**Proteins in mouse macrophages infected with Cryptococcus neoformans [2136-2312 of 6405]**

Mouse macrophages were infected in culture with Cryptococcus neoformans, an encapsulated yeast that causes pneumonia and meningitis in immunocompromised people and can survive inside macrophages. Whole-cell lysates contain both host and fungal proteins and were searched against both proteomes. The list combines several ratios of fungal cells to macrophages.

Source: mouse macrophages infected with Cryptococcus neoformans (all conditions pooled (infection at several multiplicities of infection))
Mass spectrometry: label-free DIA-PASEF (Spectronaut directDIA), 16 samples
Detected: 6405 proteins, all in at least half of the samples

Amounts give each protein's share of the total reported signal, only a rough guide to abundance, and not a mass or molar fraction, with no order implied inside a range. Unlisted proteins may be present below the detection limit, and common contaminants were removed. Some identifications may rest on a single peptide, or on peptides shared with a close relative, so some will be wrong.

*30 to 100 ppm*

| Gene | Accession | Description | Matched species |
| --- | --- | --- | --- |
| Acadvl | P50544 | Very long-chain specific acyl-CoA dehydrogenase, mitochondrial | Mus musculus |
| Acp6 | Q8BP40 | Lysophosphatidic acid phosphatase type 6 | Mus musculus |
| Actr5 | Q80US4 | Actin-related protein 5 | Mus musculus |
| Add1 | Q9QYC0 | Alpha-adducin | Mus musculus |
| Adi1 | Q99JT9 | Acireductone dioxygenase | Mus musculus |
| Agk | Q9ESW4 | Acylglycerol kinase, mitochondrial | Mus musculus |
| Aldoc | P05063 | Fructose-bisphosphate aldolase C | Mus musculus |
| Alg5 | Q9DB25 | Dolichyl-phosphate beta-glucosyltransferase | Mus musculus |
| Amfr | Q9R049 | E3 ubiquitin-protein ligase AMFR | Mus musculus |
| Ap1g1 | P22892 | AP-1 complex subunit gamma-1 | Mus musculus |
| Ap3d1 | O54774 | AP-3 complex subunit delta-1 | Mus musculus |
| Apmap | Q9D7N9 | Adipocyte plasma membrane-associated protein | Mus musculus |
| Appl1 | Q8K3H0 | DCC-interacting protein 13-alpha | Mus musculus |
| Armc6 | Q8BNU0 | Armadillo repeat-containing protein 6 | Mus musculus |
| Asrgl1 | Q8C0M9 | Isoaspartyl peptidase/L-asparaginase | Mus musculus |
| Atp13a1 | Q9EPE9 | Endoplasmic reticulum transmembrane helix translocase | Mus musculus |
| Atp1a4 | Q9WV27 | Sodium/potassium-transporting ATPase subunit alpha-4 | Mus musculus |
| Atp6v1g1 | Q9CR51 | V-type proton ATPase subunit G 1 | Mus musculus |
| Babam2 | Q8K3W0 | BRISC and BRCA1-A complex member 2 | Mus musculus |
| Bcl7b | Q921K9 | B-cell CLL/lymphoma 7 protein family member B | Mus musculus |
| Bcl7c | O08664 | B-cell CLL/lymphoma 7 protein family member C | Mus musculus |
| Card10 | P58660 | Caspase recruitment domain-containing protein 10 | Mus musculus |
| Carm1 | Q9WVG6 | Histone-arginine methyltransferase CARM1 | Mus musculus |
| Casp3 | P70677 | Caspase-3 | Mus musculus |
| Cdk4 | P30285 | Cyclin-dependent kinase 4 | Mus musculus |
| Cep55 | Q8BT07 | Centrosomal protein of 55 kDa | Mus musculus |
| CNA07980 | Q5KN25 | Large ribosomal subunit protein eL34 | Cryptococcus neoformans |
| CNC00800 | Q5KL45 | Biotin-[acetyl-CoA-carboxylase] ligase, putative | Cryptococcus neoformans |
| CNC02470 | Q5KKM9 | Phosphatase, putative | Cryptococcus neoformans |
| CNC06990 | Q5KJC9 | 60S ribosomal protein L12 | Cryptococcus neoformans |
| CND01180 | Q5KIZ7 | F-type H+-transporting ATPase subunit H | Cryptococcus neoformans |
| CNE00610 | Q5KHB5 | Calnexin | Cryptococcus neoformans |
| CNE03100 | Q5KGM4 | Phosphoketolase, putative | Cryptococcus neoformans |
| CNE03920 | Q5KGE3 | Ribosomal protein | Cryptococcus neoformans |
| CNF00570 | Q5KFU0 | ATP synthase subunit beta | Cryptococcus neoformans |
| CNG04360 | Q5KDD6 | 40s ribosomal protein s23, putative | Cryptococcus neoformans |
| CNK00400 | Q5K9X2 | Cytoplasm protein, putative | Cryptococcus neoformans |
| CNK02220 | Q5K9E5 | GrpE protein homolog, mitochondrial | Cryptococcus neoformans |
| CNL06030 | Q5K8E1 | Protein-nucleus import-related protein, putative | Cryptococcus neoformans |
| CNM02200 | Q5K7J5 | Allergen | Cryptococcus neoformans |
| Coasy | Q9DBL7 | Bifunctional coenzyme A synthase | Mus musculus |
| Cog7 | Q3UM29 | Conserved oligomeric Golgi complex subunit 7 | Mus musculus |
| Commd2 | Q8BXC6 | COMM domain-containing protein 2 | Mus musculus |
| Crip1 | P63254 | Cysteine-rich protein 1 | Mus musculus |
| Cwf19l1 | Q8CI33 | CWF19-like protein 1 | Mus musculus |
| Cyb5r1 | Q9DB73 | NADH-cytochrome b5 reductase 1 | Mus musculus |
| Cyp20a1 | Q8BKE6 | Cytochrome P450 20A1 | Mus musculus |
| Czib | Q8BHG2 | CXXC motif containing zinc binding protein | Mus musculus |
| Dctn4 | Q8CBY8 | Dynactin subunit 4 | Mus musculus |
| Ddx49 | Q4FZF3 | Probable ATP-dependent RNA helicase DDX49 | Mus musculus |
| Dera | Q91YP3 | Deoxyribose-phosphate aldolase | Mus musculus |
| Derl2 | Q8BNI4 | Derlin-2 | Mus musculus |
| Dhrs7b | Q99J47 | Dehydrogenase/reductase SDR family member 7B | Mus musculus |
| Dhx30 | Q99PU8 | ATP-dependent RNA helicase DHX30 | Mus musculus |
| Dock10 | Q8BZN6 | Dedicator of cytokinesis protein 10 | Mus musculus |
| Dus3l | Q91XI1 | tRNA-dihydrouridine(47) synthase [NAD(P)(+)]-like | Mus musculus |
| Dync1li2 | Q6PDL0 | Cytoplasmic dynein 1 light intermediate chain 2 | Mus musculus |
| Eefsec | Q9JHW4 | Selenocysteine-specific elongation factor | Mus musculus |
| Eif1ax | Q8BMJ3 | Eukaryotic translation initiation factor 1A, X-chromosomal | Mus musculus |
| Eipr1 | Q8K0G5 | EARP and GARP complex-interacting protein 1 | Mus musculus |
| Elp3 | Q9CZX0 | Elongator complex protein 3 | Mus musculus |
| Emc4 | Q9CZX9 | ER membrane protein complex subunit 4 | Mus musculus |
| Eny2 | Q9JIX0 | Transcription and mRNA export factor ENY2 | Mus musculus |
| Exoc8 | Q6PGF7 | Exocyst complex component 8 | Mus musculus |
| Fam50a | Q9WV03 | Protein FAM50A | Mus musculus |
| FRRS1 | Q8K385 | Ferric-chelate reductase 1 | Mus musculus |
| Gabpa | Q00422 | GA-binding protein alpha chain | Mus musculus |
| Gcdh | Q60759 | Glutaryl-CoA dehydrogenase, mitochondrial | Mus musculus |
| Gfm2 | Q8R2Q4 | Ribosome-releasing factor 2, mitochondrial | Mus musculus |
| Glrx | Q9QUH0 | Glutaredoxin-1 | Mus musculus |
| Gmpr | Q9DCZ1 | GMP reductase 1 | Mus musculus |
| Gtpbp1 | O08582 | GTP-binding protein 1 | Mus musculus |
| Gyg1 | Q9R062 | Glycogenin-1 | Mus musculus |
| Hmcn1 | D3YXG0 | Hemicentin-1 | Mus musculus |
| Hmga2 | P52927 | High mobility group protein HMGI-C | Mus musculus |
| Hmgcl | P38060 | Hydroxymethylglutaryl-CoA lyase, mitochondrial | Mus musculus |
| Hpf1 | Q8CFE2 | Histone PARylation factor 1 | Mus musculus |
| Icam2 | P35330 | Intercellular adhesion molecule 2 | Mus musculus |
| Ifi35 | Q9D8C4 | Interferon-induced 35 kDa protein homolog | Mus musculus |
| Ift22 | Q9DAI2 | Intraflagellar transport protein 22 homolog | Mus musculus |
| Itga6 | Q61739 | Integrin alpha-6 | Mus musculus |
| Keap1 | Q9Z2X8 | Kelch-like ECH-associated protein 1 | Mus musculus |
| Kifc1 | Q9QWT9 | Kinesin-like protein KIFC1 | Mus musculus |
| Letm1 | Q9Z2I0 | Mitochondrial proton/calcium exchanger protein | Mus musculus |
| Lig3 | P97386 | DNA ligase 3 | Mus musculus |
| Lnpk | Q7TQ95 | Endoplasmic reticulum junction formation protein lunapark | Mus musculus |
| Lrrc58 | Q3UGP9 | Leucine-rich repeat-containing protein 58 | Mus musculus |
| Lsm4 | Q9QXA5 | U6 snRNA-associated Sm-like protein LSm4 | Mus musculus |
| Man2b1 | O09159 | Lysosomal alpha-mannosidase | Mus musculus |
| Mia2 | Q91ZV0 | Melanoma inhibitory activity protein 2 | Mus musculus |
| Mix23 | Q8R3Q6 | Protein MIX23 | Mus musculus |
| Mre11 | Q61216 | Double-strand break repair protein MRE11 | Mus musculus |
| Mri1 | Q9CQT1 | Methylthioribose-1-phosphate isomerase | Mus musculus |
| Mrpl17 | Q9D8P4 | Large ribosomal subunit protein bL17m | Mus musculus |
| Mrpl2 | Q9D773 | Large ribosomal subunit protein uL2m | Mus musculus |
| Mrpl46 | Q9EQI8 | Large ribosomal subunit protein mL46 | Mus musculus |
| Mrps15 | Q9DC71 | Small ribosomal subunit protein uS15m | Mus musculus |
| Mrps7 | Q80X85 | Small ribosomal subunit protein uS7m | Mus musculus |
| Myd88 | P22366 | Myeloid differentiation primary response protein MyD88 | Mus musculus |
| Naa30 | Q8CES0 | N-alpha-acetyltransferase 30 | Mus musculus |
| Nabp1/Nabp2 | Q8BGW5 | SOSS complex subunit B2 | Mus musculus |
| Nae1 | Q8VBW6 | NEDD8-activating enzyme E1 regulatory subunit | Mus musculus |
| Nbn | Q9R207 | Nibrin | Mus musculus |
| Ncoa5 | Q91W39 | Nuclear receptor coactivator 5 | Mus musculus |
| Ndufa9 | Q9DC69 | NADH dehydrogenase [ubiquinone] 1 alpha subcomplex subunit 9, mitochondrial | Mus musculus |
| Necap2 | Q9D1J1 | Adaptin ear-binding coat-associated protein 2 | Mus musculus |
| Nek9 | Q8K1R7 | Serine/threonine-protein kinase Nek9 | Mus musculus |
| Niban1 | Q3UW53 | Protein Niban 1 | Mus musculus |
| Nmral1 | Q8K2T1 | NmrA-like family domain-containing protein 1 | Mus musculus |
| Nosip | Q9D6T0 | Nitric oxide synthase-interacting protein | Mus musculus |
| Nudcd3 | Q8R1N4 | NudC domain-containing protein 3 | Mus musculus |
| Orc6 | Q9WUJ8 | Origin recognition complex subunit 6 | Mus musculus |
| P2rx4 | Q9JJX6 | P2X purinoceptor 4 | Mus musculus |
| Pafah1b2 | Q61206 | Platelet-activating factor acetylhydrolase IB subunit alpha2 | Mus musculus |
| Pdk1 | Q8BFP9 | [Pyruvate dehydrogenase (acetyl-transferring)] kinase isozyme 1, mitochondrial | Mus musculus |
| Pdk3 | Q922H2 | [Pyruvate dehydrogenase (acetyl-transferring)] kinase isozyme 3, mitochondrial | Mus musculus |
| Pfkm | P47857 | ATP-dependent 6-phosphofructokinase, muscle type | Mus musculus |
| Pik3ca | P42337 | Phosphatidylinositol 4,5-bisphosphate 3-kinase catalytic subunit alpha isoform | Mus musculus |
| Plgrkt | Q9D3P8 | Plasminogen receptor (KT) | Mus musculus |
| Plin2 | P43883 | Perilipin-2 | Mus musculus |
| Plrg1 | Q922V4 | Pleiotropic regulator 1 | Mus musculus |
| Pnpla5 | Q32LZ8 | Patatin-like phospholipase domain-containing protein 5 | Mus musculus |
| Polr1d | P97304 | DNA-directed RNA polymerases I and III subunit RPAC2 | Mus musculus |
| Polr2b | Q8CFI7 | DNA-directed RNA polymerase II subunit RPB2 | Mus musculus |
| Polr2k | Q63871 | DNA-directed RNA polymerases I, II, and III subunit RPABC4 | Mus musculus |
| Ppil1 | Q9D0W5 | Peptidyl-prolyl cis-trans isomerase-like 1 | Mus musculus |
| Ppip5k2 | Q6ZQB6 | Inositol hexakisphosphate and diphosphoinositol-pentakisphosphate kinase 2 | Mus musculus |
| Ppm1b | P36993 | Protein phosphatase 1B | Mus musculus |
| Ppme1 | Q8BVQ5 | Protein phosphatase methylesterase 1 | Mus musculus |
| Psmb5 | O55234 | Proteasome subunit beta type-5 | Mus musculus |
| Psmd12 | Q9D8W5 | 26S proteasome non-ATPase regulatory subunit 12 | Mus musculus |
| Ptgr3 | Q8BGC4 | Prostaglandin reductase-3 | Mus musculus |
| Pus10 | Q9D3U0 | tRNA pseudouridine synthase Pus10 | Mus musculus |
| Ranbp10 | Q6VN19 | Ran-binding protein 10 | Mus musculus |
| Rbm22 | Q8BHS3 | Pre-mRNA-splicing factor RBM22 | Mus musculus |
| Rbm34 | Q8C5L7 | RNA-binding protein 34 | Mus musculus |
| Rpf1 | Q7TND5 | Ribosome production factor 1 | Mus musculus |
| Rpia | P47968 | Ribose-5-phosphate isomerase | Mus musculus |
| Rpl29 | P47915 | Large ribosomal subunit protein eL29 | Mus musculus |
| Rpp40 | Q8R1F9 | Ribonuclease P protein subunit p40 | Mus musculus |
| Rps19bp1 | Q8C6B9 | Active regulator of SIRT1 | Mus musculus |
| Rps6ka1 | P18653 | Ribosomal protein S6 kinase alpha-1 | Mus musculus |
| Rwdd4 | Q9CPR1 | RWD domain-containing protein 4 | Mus musculus |
| Sbno1 | Q689Z5 | Protein strawberry notch homolog 1 | Mus musculus |
| Sco2 | Q8VCL2 | Protein SCO2 homolog, mitochondrial | Mus musculus |
| Scyl1 | Q9EQC5 | N-terminal kinase-like protein | Mus musculus |
| Sdcbp | O08992 | Syntenin-1 | Mus musculus |
| Sec16a | E9QAT4 | Protein transport protein Sec16A | Mus musculus |
| Sfxn3 | Q91V61 | Sideroflexin-3 | Mus musculus |
| Sh3bp1 | P55194 | SH3 domain-binding protein 1 | Mus musculus |
| Sord | Q64442 | Sorbitol dehydrogenase | Mus musculus |
| Spag7 | Q7TNE3 | Sperm-associated antigen 7 | Mus musculus |
| Spryd4 | Q91WK1 | SPRY domain-containing protein 4 | Mus musculus |
| Srp9 | P49962 | Signal recognition particle 9 kDa protein | Mus musculus |
| Srpk1 | O70551 | SRSF protein kinase 1 | Mus musculus |
| Stag2 | O35638 | Cohesin subunit SA-2 | Mus musculus |
| Stk24 | Q99KH8 | Serine/threonine-protein kinase 24 | Mus musculus |
| Supt5h | O55201 | Transcription elongation factor SPT5 | Mus musculus |
| Thoc5 | Q8BKT7 | THO complex subunit 5 homolog | Mus musculus |
| Tigar | Q8BZA9 | Fructose-2,6-bisphosphatase TIGAR | Mus musculus |
| Timm8b | P62077 | Mitochondrial import inner membrane translocase subunit Tim8 B | Mus musculus |
| Tiprl | Q8BH58 | TIP41-like protein | Mus musculus |
| Tle3 | Q08122 | Transducin-like enhancer protein 3 | Mus musculus |
| Tmed5 | Q9CXE7 | Transmembrane emp24 domain-containing protein 5 | Mus musculus |
| Tmx2 | Q9D710 | Thioredoxin-related transmembrane protein 2 | Mus musculus |
| Tnpo3 | Q6P2B1 | Transportin-3 | Mus musculus |
| Trim25 | Q61510 | E3 ubiquitin/ISG15 ligase TRIM25 | Mus musculus |
| Ube2e1 | P52482 | Ubiquitin-conjugating enzyme E2 E1 | Mus musculus |
| Ube4b | Q9ES00 | Ubiquitin conjugation factor E4 B | Mus musculus |
| Uqcc1 | Q9CWU6 | Ubiquinol-cytochrome c reductase complex assembly factor 1 | Mus musculus |
| Usp10 | P52479 | Ubiquitin carboxyl-terminal hydrolase 10 | Mus musculus |
| Usp9x | P70398 | Ubiquitin carboxyl-terminal hydrolase 9X | Mus musculus |
| Vta1 | Q9CR26 | Vacuolar protein sorting-associated protein VTA1 homolog | Mus musculus |
| Vti1b | O88384 | Vesicle transport through interaction with t-SNAREs homolog 1B | Mus musculus |
| Wdr75 | Q3U821 | WD repeat-containing protein 75 | Mus musculus |
| Wipi2 | Q80W47 | WD repeat domain phosphoinositide-interacting protein 2 | Mus musculus |
| Ythdf2 | Q91YT7 | YTH domain-containing family protein 2 | Mus musculus |